Title: Amy1 (Alpha-amylase), Rattus norvegicus

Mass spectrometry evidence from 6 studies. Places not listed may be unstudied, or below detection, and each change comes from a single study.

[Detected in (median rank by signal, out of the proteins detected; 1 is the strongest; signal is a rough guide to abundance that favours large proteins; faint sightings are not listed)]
- intestinal fluid  no. 14 of 480 (1 study)
- liver  no. 2000 of 3500 (1 study)
- spinal cord  no. 3900 of 7100 (1 study)
- submandibular gland  no. 3200 of 4700 (1 study)

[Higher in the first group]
- 3 h after oleic acid vs before treatment, in lung tissue of rats: 4.1-fold (n=3)
- 6 h after oleic acid vs before treatment, in lung tissue of rats: 2.8-fold (n=3)

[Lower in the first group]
- angiotumoroid (tumor cells plus microvascular fragments) vs tumor cell spheroid, in angiotumoroids of primary rat breast tumor cells co-cultured with adipose-derived microvascular fragments in low-attachment culture vs spheroids of primary rat breast tumor cells grown in low-attachment culture: 2.8-fold (n=4)